Macaca fascicularis Elongin-A (ELOA)

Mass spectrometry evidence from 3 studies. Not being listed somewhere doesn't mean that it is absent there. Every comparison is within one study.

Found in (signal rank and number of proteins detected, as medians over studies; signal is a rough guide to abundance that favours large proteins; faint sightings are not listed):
* liver | #550 of 4300 (1 study)
* spinal cord | #1300 of 5200 (1 study)
* cerebral cortex | #1300 of 5300 (1 study)

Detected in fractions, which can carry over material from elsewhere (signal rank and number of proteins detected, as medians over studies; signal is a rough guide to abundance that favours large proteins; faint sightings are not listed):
* cerebral cortex, synaptosomes | #1700 of 7900 (1 study)